Title: sec-24.2, Yeast SEC homolog, Caenorhabditis elegans

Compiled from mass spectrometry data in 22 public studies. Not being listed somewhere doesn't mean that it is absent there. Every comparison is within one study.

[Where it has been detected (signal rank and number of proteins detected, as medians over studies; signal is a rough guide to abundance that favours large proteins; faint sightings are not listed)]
embryo: rank 810 of 1900 (1 study)
whole animal: rank 1500 of 4700 (4 studies, 1400 to 2200)
young adult: rank 1600 of 4900 (3 studies, 720 to 1700)
larva: rank 1400 of 3300 (1 study)
whole body: rank 1800 of 4900 (6 studies, 710 to 2800)
dauer larva: rank 1600 of 3100 (1 study)
whole organism: rank 2000 of 4500 (5 studies, 1800 to 2400)

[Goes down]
added Sip1 vs no added chaperone [soluble fraction of lysate from non-synchronized hsp-17 deletion Caenorhabditis elegans heated at 37 °C]: 4.1x (n=4)

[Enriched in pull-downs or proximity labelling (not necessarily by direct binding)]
mCherry::DRSH-1 pull-down vs wild-type control pull-down [anti-RFP pull-downs from gravid adult Caenorhabditis elegans]: 2.7x (n=4)